== Homo sapiens BAZ2A, Bromodomain adjacent to zinc finger domain protein 2A [Q9UIF9] (entries 1 to 229 of 458) ==

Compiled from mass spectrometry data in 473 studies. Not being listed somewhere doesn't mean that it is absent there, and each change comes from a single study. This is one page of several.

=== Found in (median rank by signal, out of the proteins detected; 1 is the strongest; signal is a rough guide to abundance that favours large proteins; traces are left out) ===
- D283 Med cells | rank 930 of 9600 (1 study)
- OCI-Ly1 cells | rank 1100 of 7900 (1 study)
- embryoid bodies | rank 1100 of 7200 (1 study)
- Huh7 cells (Homo sapiens with MERS coronavirus) | rank 1100 of 6900 (1 study)
- RC-K8 cells | rank 1300 of 7800 (1 study)
- SCC13 cells | rank 960 of 4400 (1 study)
- K029A cells | rank 1200 of 6600 (1 study)
- N/TERT-1 keratinocytes | rank 1400 of 6900 (1 study)
- T2 cells | rank 1200 of 4700 (1 study)
- NCI-H1568 cells | rank 1400 of 7200 (1 study)
- BT-20 cells | rank 1600 of 8100 (1 study)
- NCI-H929 cells | rank 1600 of 8500 (1 study)
- KBM-7 cells | rank 1500 of 7500 (1 study)
- OV231 cells | rank 1600 of 7200 (1 study)
- ovarian clear cell carcinoma cells | rank 1500 of 6100 (1 study)
- 293T cells | rank 1700 of 7600 (1 study)
- Huh7 cells (Homo sapiens with SARS coronavirus) | rank 1600 of 6500 (1 study)
- PEO1 cells | rank 1600 of 6300 (1 study)
- 22Rv1 cells | rank 1500 of 5100 (6 studies, 840 to 2100)
- 293T cells (Homo sapiens with Severe acute respiratory syndrome coronavirus 2) | rank 1800 of 7600 (1 study)
- Flp-In T-REx 293 cells | rank 1900 of 8300 (1 study)
- KMS-34 cells | rank 1500 of 4700 (1 study)
- A549-ACE2 cells | rank 1800 of 6300 (1 study)
- MEL202 R625G-DEG cells | rank 2000 of 7900 (1 study)
- head and neck squamous cell carcinoma tumor | rank 2200 of 9200 (1 study)
- HAP1 cells | rank 1900 of 7100 (9 studies, middle half 1700 to 2500)
- LS180 cells | rank 2400 of 11000 (1 study)
- AGS cells | rank 1700 of 5300 (3 studies, 1600 to 4700)
- SNU-C5 cells (Homo sapiens with Escherichia coli) | rank 2200 of 9100 (1 study)
- NALM-6 cells | rank 2100 of 8100 (1 study)
- A549-ACE2 cells (Homo sapiens with Severe acute respiratory syndrome coronavirus 2) | rank 1900 of 6300 (1 study)
- JJN-3 cells | rank 2200 of 8400 (1 study)
- SNU-C5 cells | rank 2200 of 8000 (1 study)
- fibroblasts (Homo sapiens with Human betaherpesvirus 5) | rank 2100 of 6900 (1 study)
- LP-1 cells | rank 2300 of 8100 (1 study)
- iPSC-derived neuronal cells | rank 2200 of 7600 (1 study)
- LPS141 cells | rank 2100 of 6600 (1 study)
- soleus muscle | rank 2000 of 5800 (1 study)
- neural progenitor cells | rank 2300 of 7500 (2 studies, 1900 to 2600)
- MAST109 cells | rank 2400 of 8700 (1 study)
- Mast97 cells | rank 2400 of 8700 (1 study)
- SK-MEL-2 cells | rank 2100 of 6600 (1 study)
- KCNR cells | rank 2500 of 8700 (1 study)
- OECM-1 cells | rank 2200 of 6700 (1 study)
- HL-60 cells | rank 2100 of 5600 (2 studies, 2000 to 2100)
- SU.86.86 cells | rank 2500 of 7900 (1 study)
- prostate tumor orthograft (Homo sapiens with Mus musculus) | rank 1500 of 3000 (1 study)
- OVCAR-8 cells | rank 2200 of 6300 (2 studies, 1400 to 3000)
- A375 cells | rank 2200 of 6200 (8 studies, middle half 2100 to 3700)
- SEM cells | rank 2600 of 8100 (1 study)
- cultured cancer cells | rank 2600 of 8300 (1 study)
- Huh7 cells (Homo sapiens with Severe acute respiratory syndrome coronavirus 2) | rank 2200 of 5900 (2 studies, 1600 to 2900)
- stem cell-derived cerebral organoids | rank 2200 of 5600 (1 study)
- HT-1080 cells | rank 2700 of 8200 (3 studies, 1600 to 2700)
- Huh7 cells | rank 2600 of 7600 (7 studies, 1200 to 5000)
- HEL92.1.7 cells | rank 2200 of 5800 (1 study)
- cultured breast cell line | rank 2500 of 6900 (1 study)
- urothelial cells (Homo sapiens with BK polyomavirus) | rank 2600 of 7500 (1 study)
- MD55A3 cells | rank 2600 of 7700 (1 study)
- KM12 cells | rank 2400 of 6700 (1 study)
- embryonic stem cells | rank 2600 of 7200 (5 studies, 1500 to 4200)
- 1321N1 cells | rank 3200 of 11000 (1 study)
- renal proximal tubular epithelial cells | rank 2600 of 7500 (1 study)
- urothelial cells | rank 2700 of 7500 (1 study)
- RKO cells | rank 2400 of 5900 (7 studies, 1200 to 3500)
- pancreatic cancer cells | rank 2400 of 6300 (3 studies, 1600 to 3300)
- KYSE-270 cells | rank 2800 of 8300 (1 study)
- pluripotent stem cells | rank 2300 of 5600 (1 study)
- induced neurons | rank 2700 of 7600 (3 studies, 2200 to 3900)
- AsPC-1 cells | rank 2600 of 6700 (1 study)
- OPM-2 cells | rank 2800 of 8100 (1 study)
- Panc 10.05 cells | rank 2300 of 5500 (1 study)
- induced pluripotent stem cells | rank 2800 of 7800 (13 studies, middle half 2100 to 3300)
- renal proximal tubular epithelial cells (Homo sapiens with BK polyomavirus) | rank 2800 of 7500 (1 study)
- NCI-H660 cells | rank 3100 of 9500 (1 study)
- iPSC-derived neural cells | rank 2900 of 8300 (1 study)
- THP-1 cells | rank 2500 of 6100 (10 studies, middle half 1600 to 3500)
- ARPE-19 cells | rank 2700 of 6600 (2 studies, 640 to 4700)
- A673 cells | rank 2500 of 5900 (2 studies, 1400 to 3600)
- MM.1S cells | rank 2600 of 6200 (4 studies, 2200 to 4500)
- iPSC-derived cardiac cells | rank 2700 of 6800 (1 study)
- OV81.2 cells | rank 2800 of 7200 (1 study)
- A549 cells (Homo sapiens with Human adenovirus C serotype 5) | rank 2500 of 5600 (1 study)
- HaCaT cells | rank 3000 of 8400 (3 studies, 2700 to 4600)
- A431 cells | rank 3000 of 8000 (2 studies, 2800 to 3100)
- iPS cells | rank 2100 of 3800 (4 studies, 2000 to 3500)
- SK-MEL-28 cells | rank 3500 of 11000 (1 study)
- CD8+ CAR-T cells | rank 2700 of 6400 (1 study)
- K562 cells | rank 2800 of 7000 (15 studies, middle half 2500 to 3300)
- foreskin fibroblasts | rank 2900 of 7200 (1 study)
- iPSC-derived cardiomyocytes | rank 3100 of 8600 (2 studies, 2800 to 3500)
- proximal tubular epithelial cells | rank 2700 of 6400 (1 study)
- Calu-3 cells (Homo sapiens with Severe acute respiratory syndrome coronavirus 2) | rank 2900 of 7400 (3 studies, 2700 to 4300)
- LS1034 cells | rank 3000 of 7900 (1 study)
- HEK293T cells (Homo sapiens with Severe acute respiratory syndrome coronavirus 2) | rank 2500 of 5200 (1 study)
- UM-UC-3 cells | rank 2500 of 5200 (1 study)
- BE(2)-C cells | rank 3000 of 7400 (1 study)
- TT cells | rank 3200 of 8100 (1 study)
- Hs 578T cells | rank 2700 of 5800 (1 study)
- trophectoderm-like cells | rank 3300 of 8600 (1 study)
- NB1 cells | rank 3200 of 8300 (2 studies, 2200 to 4200)
- gastric cancer cell lines | rank 3100 of 7500 (1 study)
- Caco-2 cells | rank 2900 of 6800 (3 studies, 2600 to 3500)
- SK-MEL-147 cells | rank 3200 of 8000 (1 study)
- HaCaT cells (Homo sapiens with Human alphaherpesvirus 1) | rank 2800 of 5800 (1 study)
- PSN1 cells | rank 3400 of 8900 (1 study)
- RD cells | rank 3200 of 7700 (2 studies, 2100 to 4300)
- VL-17A cells | rank 2800 of 6100 (1 study)
- SUM159PT cells | rank 2900 of 6400 (3 studies, 2900 to 4400)
- OMM2.3 cells | rank 2100 of 3300 (1 study)
- CD4+ T cells | rank 3200 of 7700 (2 studies, 1500 to 5000)
- Caco-2 cells (Homo sapiens with Severe acute respiratory syndrome coronavirus 2) | rank 2900 of 6100 (2 studies, 2600 to 3100)
- HEK293 cells | rank 3100 of 7100 (26 studies, middle half 2600 to 3900)
- HCT116 cells | rank 2900 of 6100 (22 studies, middle half 2400 to 3300)
- bone marrow plasma cells | rank 2900 of 5900 (1 study)
- SK-BR-3 cells | rank 2800 of 5600 (1 study)
- MDA-MB-468 cells | rank 3000 of 6700 (3 studies, 2800 to 3700)
- Calu-3 cells | rank 3200 of 7400 (2 studies, 2100 to 4300)
- GP2d cells | rank 3000 of 6200 (1 study)
- U2OS cells | rank 3100 of 6700 (9 studies, middle half 2600 to 3600)
- OCI-AML3 cells | rank 2700 of 5200 (2 studies, 2000 to 3400)
- OE33 cells | rank 2800 of 5500 (1 study)
- MDA-MB-231 cells | rank 3000 of 6500 (12 studies, middle half 2700 to 3700)
- THP-1 macrophages (Homo sapiens with Vaccinia virus) | rank 3200 of 7200 (1 study)
- T-REx-293 cells | rank 3200 of 7100 (2 studies, 3000 to 3400)
- giant cell tumor of bone cells | rank 3200 of 7000 (1 study)
- urothelial tumoroids | rank 2400 of 3800 (1 study)
- A549-hACE2 cells | rank 3100 of 6700 (1 study)
- intestinal organoid monolayers (Homo sapiens with microbial community) | rank 3100 of 6300 (1 study)
- A549-hACE2 cells (Homo sapiens with Severe acute respiratory syndrome coronavirus 2) | rank 3200 of 6700 (1 study)
- MFM223 and MDA-MB-231 cells | rank 3200 of 6900 (1 study)
- SW620 cells | rank 3300 of 7200 (2 studies, 2800 to 3800)
- LM2 cells | rank 3300 of 7400 (1 study)
- TIG-3 cells | rank 3200 of 6700 (1 study)
- cerebral organoids | rank 3300 of 7200 (2 studies, 2000 to 4600)
- THP-1 macrophages | rank 3300 of 7100 (1 study)
- Kasumi-1 cells | rank 2800 of 5200 (2 studies, 2100 to 3600)
- MDA-MB-231-LM2 cells | rank 2900 of 5600 (1 study)
- prostate cancer cells | rank 3600 of 8400 (2 studies, 3100 to 4100)
- colon cancer cells | rank 3100 of 6100 (1 study)
- colorectal cancer organoids | rank 2700 of 4600 (2 studies, 1500 to 3800)
- CD34+ hematopoietic stem/progenitor cells | rank 3300 of 7000 (1 study)
- SH-SY5Y cells | rank 3600 of 8000 (10 studies, middle half 3300 to 4000)
- Flp-In 293 cells | rank 3500 of 7700 (1 study)
- HCCLM3 cells | rank 3100 of 5800 (1 study)
- BT-549 cells | rank 3400 of 7200 (2 studies, 3100 to 3700)
- DLD-1 cells | rank 3500 of 7800 (4 studies, 2900 to 4500)
- TEX cells | rank 3300 of 6800 (1 study)
- Ishikawa cells | rank 3300 of 6800 (1 study)
- Burkitt lymphoma tumor | rank 2800 of 4900 (1 study)
- Ramos cells | rank 3300 of 6600 (1 study)
- T47D cells | rank 3100 of 5900 (3 studies, 2300 to 3900)
- LM3 cells | rank 2900 of 5300 (1 study)
- kidney tubular epithelial cells | rank 3900 of 9200 (1 study)
- RPMI-8226 cells | rank 3200 of 6200 (2 studies, 3000 to 3400)
- MCF10A cells | rank 3300 of 6800 (4 studies, 3000 to 5500)
- hESC-derived organoids | rank 3400 of 7200 (1 study)
- iPSC-derived neurons | rank 3500 of 7500 (4 studies, 1500 to 5300)
- MCF7 cells | rank 3300 of 6600 (13 studies, middle half 2500 to 3700)
- MIA PaCa-2 cells | rank 3200 of 6100 (6 studies, 2500 to 3500)
- LNCaP AI cells | rank 3400 of 6700 (1 study)
- Ewing sarcoma cells | rank 3500 of 7300 (1 study)
- T-ALL cells | rank 3600 of 7500 (1 study)
- PNT1A cells | rank 3000 of 5300 (1 study)
- MelJuSo cells | rank 3400 of 6700 (1 study)
- OVCAR-3 cells | rank 3900 of 8700 (2 studies, 2600 to 5200)
- NCI-H1975 cells | rank 3800 of 7900 (1 study)
- A549 cells (Homo sapiens with Influenza A virus) | rank 4000 of 8800 (2 studies, 2500 to 5500)
- BT-474 cells | rank 3700 of 7700 (2 studies, 3000 to 4400)
- SK-N-BE(2) cells | rank 3200 of 5600 (1 study)
- LS174T cells | rank 3300 of 6000 (1 study)
- HUVEC-CS cells | rank 3300 of 5900 (1 study)
- H460 cells | rank 3400 of 6500 (1 study)
- MCF7 and T47D cells | rank 3700 of 7400 (1 study)
- fibroblasts (Homo sapiens with human cytomegalovirus) | rank 3500 of 6600 (1 study)
- AML cells | rank 3200 of 5700 (1 study)
- iPSC-derived cardioids | rank 2900 of 4600 (1 study)
- CD4+ CAR-T cells | rank 3100 of 5100 (1 study)
- HT-29 cells | rank 3800 of 7500 (5 studies, 1500 to 4700)
- NB4 cells | rank 3400 of 6000 (1 study)
- HPAF-II cells | rank 3100 of 4900 (1 study)
- HEK293T cells | rank 3500 of 6300 (24 studies, middle half 2300 to 3900)
- Jurkat cells | rank 3800 of 7600 (6 studies, 1700 to 5500)
- JeKo-1 cells | rank 3300 of 5500 (1 study)
- A549 cells (Homo sapiens with Influenza B virus) | rank 3300 of 5300 (1 study)
- hTERT RPE-1 cells | rank 3800 of 7100 (1 study)
- fibroblasts | rank 3800 of 7300 (3 studies, 3800 to 3900)
- SK-N-BE(2) cells (Homo sapiens with Human alphaherpesvirus 3) | rank 3400 of 5600 (1 study)
- A549 cells | rank 3700 of 6900 (15 studies, middle half 3000 to 4300)
- organotypic epidermis | rank 3700 of 6700 (1 study)
- HPAC cells | rank 3500 of 6100 (1 study)
- SW1990 cells | rank 3800 of 7000 (1 study)
- kidney organoids | rank 2900 of 4200 (1 study)
- GAMG cells | rank 3700 of 6600 (1 study)
- SW480 cells | rank 3800 of 6900 (7 studies, 1400 to 4600)
- A375R cells | rank 3400 of 5600 (1 study)
- BLM cells | rank 4000 of 7700 (1 study)
- MEG-01 cells | rank 3900 of 7300 (2 studies, 3100 to 4700)
- fibroblasts (Homo sapiens with Murine respirovirus) | rank 3900 of 7300 (1 study)
- luminal progenitor cells | rank 3500 of 5800 (1 study)
- iPSC-derived astrocytes (Homo sapiens with JC polyomavirus) | rank 4000 of 7600 (1 study)
- osteosarcoma cells | rank 3900 of 7100 (1 study)
- THP-1 cells (Homo sapiens with Semliki Forest virus) | rank 3200 of 4900 (1 study)
- Merkel cell carcinoma xenograft tumor (Homo sapiens with Mus musculus) | rank 4800 of 11000 (1 study)
- H441 cells | rank 4100 of 7700 (2 studies, 3400 to 4700)
- SIG-M5 cells | rank 3500 of 5800 (1 study)
- T24 cells | rank 4100 of 7700 (2 studies, 2500 to 5700)
- SNU-423 cells | rank 3800 of 6600 (1 study)
- HepAD38 cells | rank 3100 of 4400 (1 study)
- HCT-15 cells | rank 3400 of 5400 (1 study)
- SW1463 cells | rank 4300 of 8600 (1 study)
- SKOV3-IP1 cells | rank 3700 of 6300 (1 study)
- PANC-1 cells | rank 4100 of 7800 (3 studies, 3200 to 4800)
- ML-2 cells | rank 3600 of 5800 (1 study)
- QBI-293 cells | rank 3900 of 7000 (1 study)
- HEL cells | rank 3500 of 5500 (1 study)
- cancer cell lines | rank 4000 of 7300 (1 study)
- COR-L24 cells | rank 4300 of 8500 (1 study)
- HBEC3-KT cells | rank 3200 of 4600 (1 study)
- SD-1 cells | rank 3600 of 5700 (1 study)
- PLB-985 cells | rank 3700 of 5900 (1 study)
- Ewing sarcoma xenograft tumors (Homo sapiens with Mus musculus) | rank 3600 of 5600 (1 study)
- MOLM-13 cells | rank 4200 of 7600 (2 studies, 4100 to 4300)
- HMy2.C1R cells | rank 4200 of 7700 (1 study)
- iPSC-derived midbrain progenitor cells | rank 3900 of 6700 (1 study)
- KM12L4a cells | rank 3600 of 5600 (1 study)
- glioma stem cells | rank 4500 of 8500 (2 studies, 3500 to 5400)
- VCaP cells | rank 3900 of 6300 (2 studies, 3500 to 4200)
- 1BR3-hTERT cells | rank 4200 of 7400 (1 study)